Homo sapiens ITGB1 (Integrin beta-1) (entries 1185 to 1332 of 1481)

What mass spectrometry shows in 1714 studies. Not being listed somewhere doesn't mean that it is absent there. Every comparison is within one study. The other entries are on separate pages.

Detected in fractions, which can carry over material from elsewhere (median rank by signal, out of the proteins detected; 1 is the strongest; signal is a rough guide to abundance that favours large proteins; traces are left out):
• iPSC-derived cortical neurons, insoluble fraction | no. 840 of 3200 (1 study)
• KG-1a cells, SMA-resistant membranes | no. 780 of 2700 (1 study)
• cerebral cortex, synaptoneurosomes | no. 1100 of 5400 (1 study)
• U2OS cells, microtubule-enriched residue | no. 840 of 2800 (1 study)
• LS1034 cells, culture medium | no. 1200 of 5700 (1 study)
• BLaER1 cells, chromatin | no. 1200 of 4800 (1 study)
• HEK293F cells, cytoplasm | no. 1400 of 5700 (1 study)

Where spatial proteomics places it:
• plasma membrane | Flp-In 293 cells, MRC-5 cells, fibroblasts, HFFF2 cells, U2OS cells, HCC827 cells, NCI-H322 cells, HEK293 cells, SGBS adipocytes, SGBS preadipocytes, THP-1 cells, CFBE41o- cells, A549 cells

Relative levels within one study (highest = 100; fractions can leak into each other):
• autonomic ganglia cancer cell lines 100, thyroid cancer cells 84, pleura cancer cell lines 76, central nervous system cancer cell lines 75, down to haematopoietic and lymphoid cancer cell lines 18
• RERF-LC-KJ cells 100, PC-3 cells 85, ABC-1 cells 16
• hCMEC/D3 cells plasma membrane 100, HBMEC/ciB cells plasma membrane 71, hCMEC/D3 cells crude membranes 59, HBMEC/ciB cells crude membranes 42
• fractions of HEK293 cells: plasma membrane 100, crude membranes 19, whole 3, cytosol 1
• BT-549 cells 100, HCC1937 cells 79, HCC70 cells 64, HCC1954 cells 46, down to SK-BR-3 cells 21
• HCC38 cells 100, HCC1143 cells 96, BT-20 cells 73, SUM149PT cells 55, down to HCC1419 cells 29
• MDA-MB-231 cells 100, HCC1937 cells 99, BT-549 cells 93, SUM185PE cells 48, down to HCC1599 cells 38
• hepatic stellate cells 100, liver sinusoidal endothelial cells 41, hepatocytes 16, Kupffer cells 12
• foreskin fibroblasts 100, embryoid bodies 25, induced pluripotent stem cells 25
• RKO cells 100, induced pluripotent stem cells 50, HT-29 cells 49
• foreskin fibroblasts 100, embryoid bodies 40, embryonic stem cells 29
• foreskin fibroblasts 100, embryoid bodies 37, embryonic stem cells 35
• TOM-1 cells cell surface 100, SEM cells cell surface 61, SUP-B15 cells cell surface 54, REH cells cell surface 28, down to EBV B lymphoblastoid cells cell surface 7
• adipose-derived mesenchymal stromal cells extracellular vesicles 100, dermal fibroblasts extracellular vesicles 80, dermal fibroblasts culture medium 3
• Kasumi-1 cells 100, THP-1 cells 75, OCI-AML3 cells 71, MM1 cells 62, down to SD-1 cells 3
• RPMI-7951 cells 100, SH-4 cells 28, A375 cells 14, G-361 cells 12, down to SK-MEL-1 cells 11
• TALL-104 cells 100, BE-13 cells 89, PEER cells 79, SUP-B15 cells 67, down to CCRF-SB cells 21
• MDA-MB-231 cells extracellular vesicles 100, MDA-MB-453 cells extracellular vesicles 24, MCF7 cells extracellular vesicles 18, ZR-75 cells extracellular vesicles 16
• SU.86.86 cells 100, KYSE-270 cells 69, TT cells 15, COR-L24 cells 10
• AsPC-1 cells 100, PL45 cells 65, Hs 766T cells 50, MIA PaCa-2 cells 10
• foreskin fibroblasts 100, 2102Ep cells 39, embryonic stem cells 21
• PNT2 cells membranes 100, Caco-2 cells membranes 53, SK-BR-3 cells membranes 10
• HFE cells 100, MKN cells 29, NUGC cells 19
• HUVEC 100, iPSC-derived endothelial cells 82, induced pluripotent stem cells 18
• fractions of trophectoderm stem cells: extracellular vesicles 100, nanovesicles 15, whole 9
• SK-N-AS cells 100, CAL-33 cells 41, Jurkat cells 13, HEK293T cells 9
• adipocytes 100, white adipose tissue 75, stromal vascular fraction 48
• RPE1 cells 100, U2OS cells 55, HCT116 cells 24, HEK293T cells 7
• SNU-387 cells 100, PH5CH hepatocytes 68, HLE cells 67, HLF cells 44, down to HuH-1 cells 8
• NCI-H2030 cells 100, LPS141 cells 86, SK-MEL-147 cells 82, BLM cells 72, down to Jurkat cells 8
• H929 cells extracellular vesicles 100, U266 cells extracellular vesicles 20, MM.1S cells extracellular vesicles 2
• cancer-associated fibroblasts culture medium 100, colorectal cancer cell lines culture medium 76, lung cancer cell lines culture medium 53, pancreatic cancer cell lines culture medium 52
• AsPC-1 cells 100, SW1990 cells 73, PANC-1 cells 72, HPAC cells 72, down to MIA PaCa-2 cells 47
• A549 cells 100, GAMG cells 99, U2OS cells 63, RKO cells 45, down to Jurkat cells 7
• SNU-387 cells 100, PH5CH-LTm cells 76, PH5CM-LTb1 cells 76, PH5CH cells 68, down to HuH-1 cells 8
• GIN8 cells 100, astrocytes 96, GIN31 cells 68, GIN28 cells 34
• GIN8 cells membranes 100, astrocytes membranes 67, GIN31 cells membranes 59, GIN28 cells membranes 44
• SK-OV-3 cells 100, CaOV3 cells 73, JHOC-5 cells 57, ES-2 cells 49, down to OVSAHO cells 20
• gastric tumor stroma 100, gastric tumor tissue 27, gastric tumor tissue immune cells 16
• fractions of neural stem cells: nucleus 100, whole 60, cytosol 46
• MCF-12F cells mitochondria 100, MDA-MB-231 cells mitochondria 96, T47D cells mitochondria 12
• MDA-MB-231 cells 100, BT-549 cells 78, MCF10A cells 46
• fractions of HEK293T cells: REEP5-positive ER membrane vesicles 100, microsomes 21, whole 9
• fractions of HEK293T cells: SEC61b-positive ER membrane vesicles 100, microsomes 28, whole 16
• fractions of MDA-MB-231 cells: large extracellular vesicles 100, small extracellular vesicles 95, motile vesicles 87, blebbisomes 43

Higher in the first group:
• 6 Gy irradiation (48 h) vs untreated, in PBRM1 knockout cells — human 1BR3-hTERT immortalized fibroblasts — 1.3x (n=2)
• TGF-β1 (2 ng/ml, days 7-13) vs untreated, both at day 13 — primary human alveolar type 2 epithelial cells cultured in decellularized human lung slices (newly synthesized proteins) — 1.7x (n=4)
• osteogenic induction for 14 days vs growth medium (day 0), mock control cells — human ASC/TERT1 adipose-derived mesenchymal stem cells carrying an empty vector — 1.8x (n=3)
• EBV infection (28 days) vs uninfected — primary B cells isolated from human peripheral blood and cultured — 1.4x (n=3)
• 24 h after induction vs uninduced, both DMSO vehicle — chromatin fraction of human BLaER1 cells — 2.3x (n=3)
• ARDS vs healthy control — sorted CD14++CD16- classical blood monocytes of adults — 2x (n=4)
• 3 months after liposomal amphotericin B treatment vs active disease before treatment — plasma-derived extracellular vesicles from patients with visceral leishmaniasis — 2.1x (n=3, technical repeats)
• 4 months after COVID-19 vs acute phase — serum from human adults depleted of abundant proteins — 2.2x (n=16)
• c9+FTLD-TDP vs healthy control — brain tissue from human donors — 1.6x (n=10)
• BT-549 triple-negative breast cancer cells vs non-tumorigenic MCF-10A cells — human BT-549 breast cancer cells vs human MCF-10A breast epithelial cells — 1.7x (n=9)
• 3D culture vs 2D culture — human C3A hepatocellular carcinoma cells — 1.8x (n=3)
• TNFa-mix vs untreated — human Caco-2 cells — 2x (n=6)
• 1% O2 vs 20% O2 for 7 days — primary human coronary artery endothelial cells cultured for 7 days — 1.5x (n=5)
• STM METTL3 inhibitor vs DMSO — cultured human cells — 1.3x (n=4)
• embryoid body differentiation vs undifferentiated stem cells — embryoid bodies differentiated from human H9 embryonic stem cells vs human H9 embryonic stem cells — 1.3x (n=3)
• Barrett's esophagus vs normal esophagus — esophageal biopsies from humans — 4.2x (n=5)
• doxycycline-induced EWSR1-FLI1 knockdown vs untreated — human EW-7 Ewing sarcoma cells with doxycycline-inducible EWSR1-FLI1 shRNA — 1.5x (n=3)
• cerebral amyloid angiopathy vs non-demented controls (Braak 0-3) — frontal cortex tissue homogenates from human donors — 1.5x (n=5)
• 5 µM FRB44 vs untreated — patient-derived GNS166 glioma stem cells cultured as adherent neural stem cell cultures — 1.6x (n=4)
• YRDC knockdown vs control knockdown, both in high threonine medium — human GSC456 glioblastoma stem cells — 1.5x (n=4)
• ATP5F1B knockout vs wild type — human HEK293 cells — 1.7x (n=3)
• chronic heat stress 39 °C for 4 days vs 37 °C, wild type — human HEK293T cells — 1.5x (n=3)
• chronic heat stress 39 °C for 4 days vs 37 °C, Hsp90α knockout — human HEK293T cells — 1.7x (n=3)
• chronic heat stress 39 °C for 4 days vs 37 °C, Hsp90β knockout — human HEK293T cells — 1.8x (n=3)
• day 11 vs day 7 of culture — human hematopoietic stem cells cultured ex vivo — 2.7x (n=4)
• day 12 of hepatogenic differentiation vs day 0 undifferentiated — human induced pluripotent stem cells undergoing hepatogenic differentiation — 1.7x (n=4)
• day 12 of HC3X differentiation vs day 0 undifferentiated — human induced pluripotent stem cells undergoing hepatogenic differentiation — 1.6x (n=4)
• day 20 of HC3X differentiation vs day 0 undifferentiated — human induced pluripotent stem cells undergoing hepatogenic differentiation — 1.7x (n=4)
• serum-free substitute vs fetal bovine serum at seeding, 1 week culture — 3D spheroids of primary human hepatocytes — 1.5x (n=4)
• PHD2 and GSTP1 double knockout vs control — human HT29 colorectal cancer cells — 2x (n=3)
• 50 µM mitragynine (24 h) vs DMSO vehicle — human HT-29 colorectal adenocarcinoma cells — 1.5x (n=5)
• pro-fibrotic conditions (no bFGF, higher seeding density) vs control (bFGF) — decellularized extracellular matrix deposited by iPSC-derived cardiac fibroblasts — 2.7x (n=3)
• day 60 vs day 5 of maturation, wild type — human iPSC-derived cardiomyocytes — 2.8x (n=3)
• day 60 vs day 5 of maturation, cTnC D65A mutant — human iPSC-derived cardiomyocytes — 2.7x (n=3)
• iPSC-derived endothelial cells (day 21) vs undifferentiated iPSCs — human iPSC-derived endothelial cells vs human induced pluripotent stem cells — 4.7x (n=3)
• day 17 of differentiation vs day 0 — human induced pluripotent stem cells differentiated into keratinocytes in culture — 2.3x (n=5)
• day 5 vs day 0 of doxycycline-induced NGN3 differentiation — human NGN3-inducible iPSC-derived neurons (NGN3m line) differentiated in culture — 1.7x (n=3)
• day 9 of differentiation vs day 0 iPSCs — human Ff-I01 iPSCs differentiated into hepatocyte-like cells in 2D culture — 1.7x (n=3)
• day 11 of differentiation vs day 0 iPSCs — human Ff-I01 iPSCs differentiated into hepatocyte-like cells in 2D culture — 2.1x (n=3)
• day 13 of differentiation vs day 0 iPSCs — human Ff-I01 iPSCs differentiated into hepatocyte-like cells in 2D culture — 3x (n=3)
• day 17 of differentiation vs day 0 iPSCs — human Ff-I01 iPSCs differentiated into hepatocyte-like cells in 2D culture — 4.9x (n=2)
• day 21 of differentiation vs day 0 iPSCs — human Ff-I01 iPSCs differentiated into hepatocyte-like cells in 2D culture — 3.1x (n=3)
• ATP6V1E1 knockdown vs non-targeting control — lysosomes isolated by Lyso-IP from human K562 CRISPRi cells (total lysosomal extract) — 1.9x (n=3)
• hepatocellular carcinoma tumor vs adjacent non-tumorous liver — immune cell-depleted cell pellets (tumor, hepatocyte and stromal cells) from liver tissue of patients with hepatocellular carcinoma — 1.5x (n=29)
• severe alcohol-related hepatitis vs healthy liver — RIPA-soluble protein fraction of human liver tissue — 2x (n=11)
• alcohol-related cirrhosis vs healthy liver — RIPA-soluble protein fraction of human liver tissue — 1.9x (n=11)
• severe alcohol-related hepatitis vs healthy liver — RIPA-insoluble protein fraction of human liver tissue — 2x (n=11)
• TGF-β1 vs untreated — human LX-2 hepatic stellate cell line lysates — 1.5x (n=6)
• M1 macrophages vs monocytes — monocyte-derived myeloid cells from healthy human blood donors vs monocytes from healthy human blood donors — 3.1x (n=3)
• M2 macrophages vs monocytes — monocyte-derived myeloid cells from healthy human blood donors vs monocytes from healthy human blood donors — 3.3x (n=3)
• FGF2 (24 h) vs control — human MCF-7 breast cancer cells — 2.9x (n=3)
• FGF4 (24 h) vs control — human MCF-7 breast cancer cells — 2.5x (n=3)
• palbociclib (7 days) vs DMSO, in serum-containing medium — human MDA-MB-231 breast cancer cells — 1.8x (n=2)
• palbociclib (7 days) vs DMSO, serum-free medium for the last 24 h — human MDA-MB-231 breast cancer cells — 1.6x (n=3)
• palbociclib (7 days) vs DMSO — serum-free culture medium of human MDA-MB-231 breast cancer cells — 2.2x (n=3)
• MDA-MB-231 triple-negative breast cancer cells vs non-tumorigenic MCF-10A cells — human MDA-MB-231 breast cancer cells vs human MCF-10A breast epithelial cells — 2.2x (n=9)
• radioresistant vs parental (radiosensitive) — human MDA-MB-231 triple-negative breast cancer cells — 1.6x (n=3)
• JPH203 vs untreated — human MIA PaCa-2 pancreatic cancer cells — 1.4x (n=3)
• TGF-beta (24 h) vs unstimulated — human NCI-H1975 lung carcinoma cells — 1.7x (n=3)
• pancreatic ductal adenocarcinoma vs normal — formalin-fixed paraffin-embedded pancreas tissue from people — 3.1x (n=9)
• PC3 prostate cancer cells vs benign RWPE-1 cells, both in MEM — human PC3 prostate cancer cells vs human RWPE-1 benign prostate epithelial cells — 3.9x (n=3)
• STAU1 knockdown vs control — human RD embryonal rhabdomyosarcoma cells — 1.8x (n=3)
• day 18 vs day 0 of neuronal induction, 3D culture — human ReNcell neural stem cells differentiated into neurons — 1.6x (n=2)
• 48 h after enzymatic dissociation vs undissociated monolayer — human induced pluripotent stem cell-derived retinal pigment epithelium monolayers — 1.5x (n=3)
• enlarged cells vs contact-inhibited cells, both in palbociclib for 6 days — human RPE1 cells arrested in G1 with palbociclib — 1.3x (n=3)
• retinoic acid (7 days) vs vehicle — human SH-SY5Y neuroblastoma cells — 3.7x (n=3)
• FT671 vs DMSO, undifferentiated — human SH-SY5Y neuroblastoma cells — 1.8x (n=3)
• retinoic acid in 10% FBS for 6 days vs undifferentiated — human SH-SY5Y neuroblastoma cells — 2.9x (n=3)
• retinoic acid then retinoic acid plus TPA in 10% FBS for 6 days vs undifferentiated — human SH-SY5Y neuroblastoma cells — 2.7x (n=3)
• retinoic acid in 3% FBS for 6 days vs undifferentiated — human SH-SY5Y neuroblastoma cells — 2.3x (n=3)
• retinoic acid then retinoic acid plus TPA in 3% FBS for 6 days vs undifferentiated — human SH-SY5Y neuroblastoma cells — 2.1x (n=3)
• differentiation for 10 days vs undifferentiated, wild type — human SH-SY5Y neuroblastoma cells — 1.6x (n=3)
• leiomyosarcoma vs undifferentiated pleomorphic sarcoma — formalin-fixed paraffin-embedded soft tissue sarcoma tumours from patients — 3x (n=10)
• DOT1L inhibitor plus EZH2 inhibitor vs DMSO — human SU-DHL-6 diffuse large B cell lymphoma cells — 1.6x (n=4)
• FB23-2 (8 µM, 24 h) vs DMSO — patient-derived SU-DIPGXIII diffuse midline glioma cells — 1.9x (n=3)
• semantic dementia vs non-demented controls — laser-microdissected grey matter of temporal cortex from human post-mortem brain — 2x (n=22)
• TNF plus cycloheximide (4 h) vs before treatment — culture supernatant of human THP-1 cells — 3.2x (n=4)
• TNF plus cycloheximide (24 h) vs before treatment — culture supernatant of human THP-1 cells — 3.5x (n=4)
• U266 EVs vs MM.1s EVs — extracellular vesicles from human U266 multiple myeloma cells vs extracellular vesicles from human MM.1s multiple myeloma cells — 7.9x (n=3)
• H2O2 (60 min) vs untreated — chromatin fraction of human U2OS cells — 1.5x (n=4)
• endometrial cancer vs symptomatic controls without cancer — voided urine of symptomatic post-menopausal women — 1.7x (n=49)
• reconditioning with whole blood vs decellularized — tissue-engineered human veins — 3.8x (n=15)

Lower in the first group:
• 22Rv1 prostate cancer cells vs benign RWPE-1 cells, both in MEM — human 22Rv1 prostate cancer cells vs human RWPE-1 benign prostate epithelial cells — 3.2x (n=3)
• actinomycin D + nutlin-3a vs untreated — human A549 lung carcinoma cells (lysate) — 2.5x (n=3)
• about 26 weeks vs about 20 weeks of gestation — albumin-depleted amniotic fluid from pregnant women — 1.9x (n=7)
• about 31-33 weeks vs about 20 weeks of gestation — albumin-depleted amniotic fluid from pregnant women — 2.1x (n=7)
• term vs second trimester gestation — extracellular vesicles isolated from human amniotic fluid — 8.6x (n=6)
• EBV infection (2 days) vs uninfected — primary B cells isolated from human peripheral blood and cultured — 1.3x (n=3)
• biliary atresia vs healthy controls — blood plasma of infants — 3.1x (n=9)
• 12 months of age vs 3 months of age — serum from infants in a mother-infant cohort — 2.5x (n=22)
• SARS-CoV-2 infection (24 h) vs mock — human Calu-3 cells — 1.4x (n=3)
• complicated lesion vs atheromatous plaque — human carotid artery tissue — 5.2x (n=5)
• complicated lesion vs atheromatous plaque — human carotid artery tissue — quantified only in Atheroma (n=5)
• IFNα2a vs untreated — cell surface-enriched proteins from primary human CD14+ monocytes cultured overnight — 1.5x (n=5)
• development group (neonates and infants) vs children and adults — brain microvessels isolated from post-mortem human cortex — 1.9x (n=10)